acnB – Aconitate hydratase B, Yersinia pestis

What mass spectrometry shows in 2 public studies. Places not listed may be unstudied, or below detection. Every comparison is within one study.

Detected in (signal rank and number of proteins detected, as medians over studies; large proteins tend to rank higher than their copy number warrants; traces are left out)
- flea proventriculus (Yersinia pestis with Xenopsylla cheopis)	#170 of 1300 (1 study)
- cultured cells	#410 of 1600 (1 study)

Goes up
- hdfR deletion vs wild type, grown at 37 °C [Yersinia pestis KIM10+ grown in LB broth at 37 °C to mid-exponential phase]: 1.6× (n=5)